ARL6IP5, PRA1 family protein 3 in Macaca fascicularis

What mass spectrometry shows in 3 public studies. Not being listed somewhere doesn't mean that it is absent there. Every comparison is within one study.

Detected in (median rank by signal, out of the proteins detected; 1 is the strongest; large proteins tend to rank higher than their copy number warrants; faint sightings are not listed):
* cerebral cortex — #1300 of 5300 (1 study)
* spinal cord — #1300 of 5200 (1 study)
* liver — #1400 of 4300 (1 study)

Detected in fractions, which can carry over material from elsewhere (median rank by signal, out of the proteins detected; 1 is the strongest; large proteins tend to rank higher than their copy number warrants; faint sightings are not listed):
* cerebral cortex, synaptosomes — #320 of 7900 (1 study)